RPL32, Large ribosomal subunit protein eL32 in Canis lupus

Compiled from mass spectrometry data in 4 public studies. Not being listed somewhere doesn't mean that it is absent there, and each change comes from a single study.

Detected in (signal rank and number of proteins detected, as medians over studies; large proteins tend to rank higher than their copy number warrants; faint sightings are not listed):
- endothelial colony-forming cells  #370 of 7200 (1 study)
- MDCK cells  #160 of 690 (2 studies, 140 to 180)

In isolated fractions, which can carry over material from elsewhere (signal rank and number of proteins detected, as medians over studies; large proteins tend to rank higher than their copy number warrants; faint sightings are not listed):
- dog uterine stromal cells, extracellular vesicles  #210 of 2200 (1 study)